Mus musculus Morc4, MORC family CW-type zinc finger protein 4

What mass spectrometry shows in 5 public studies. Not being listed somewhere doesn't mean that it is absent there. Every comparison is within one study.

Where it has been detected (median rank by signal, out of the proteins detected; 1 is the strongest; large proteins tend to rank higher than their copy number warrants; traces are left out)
- lung adenocarcinoma cells	rank 3600 of 5500 (1 study)

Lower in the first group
- zygotene vs leptotene spermatocytes — sorted male germ cells from mouse testis — quantified only in Leptotene (n=3)

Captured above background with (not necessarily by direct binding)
- EED pull-down from wild-type vs Eed knockout cells — anti-EED pull-downs from mouse trophoblast stem cells — 5.3-fold (n=3)
- KLF5 antibody pull-down vs IgG control — anti-KLF5 and control IgG immunoprecipitations from mouse trophoblast stem cells — 3.5-fold (n=3)

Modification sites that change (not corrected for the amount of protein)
- S606 phosphorylation (Q8BMD7): 450 mOsm/l medium vs 350 mOsm/l control, both at 37 °C — quiescent primary lung fibroblasts from mice, grown to confluence in culture — 1.6-fold lower (n=2)